**Arabidopsis thaliana EMBRYO DEFECTIVE 2785 (At2g31060)**

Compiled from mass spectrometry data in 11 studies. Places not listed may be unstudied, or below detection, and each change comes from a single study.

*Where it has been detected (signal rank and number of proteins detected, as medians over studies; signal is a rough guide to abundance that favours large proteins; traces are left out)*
  root — rank 2800 of 7100 (2 studies, 2500 to 3100)
  leaf epidermis (Arabidopsis thaliana with Fusarium graminearum) — rank 2200 of 3600 (1 study)
  leaf — rank 2700 of 4300 (1 study)
  seedling — rank 3300 of 4800 (2 studies, 2200 to 4300)

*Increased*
  ciaf1-1 mutant vs wild type Col-0, in leaves of mature rosette of Arabidopsis thaliana: 1.3× (n=2)
  150 mM NaCl for 2 days vs untreated, in Col-0, in seedlings of Arabidopsis thaliana Col-0: 2.1× (n=3)

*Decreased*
  carbon starvation vs control with carbon, in Arabidopsis thaliana Col-0 plants: 2.2× (n=4)
  carbon starvation vs control with carbon, in atg5 knockout, in Arabidopsis thaliana plants: 1.7× (n=4)
  nitrogen starvation vs control with nitrogen, in atg5 knockout, in Arabidopsis thaliana plants: 2× (n=4)
  carbon starvation vs control with carbon, in atg7 knockout, in Arabidopsis thaliana plants: 1.9× (n=4); this study has 3 more such comparisons

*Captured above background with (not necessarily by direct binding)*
  mtIF3-HA pull-down vs wild-type control pull-down, in anti-HA pull-downs from mitochondria purified from Arabidopsis thaliana: 6× (n=2)
  GFP-AGO1 pull-down vs Col-0 (no GFP) control pull-down, both after 1 h at 37°C, in anti-GFP pull-downs from Arabidopsis thaliana seedlings: 15× (n=4)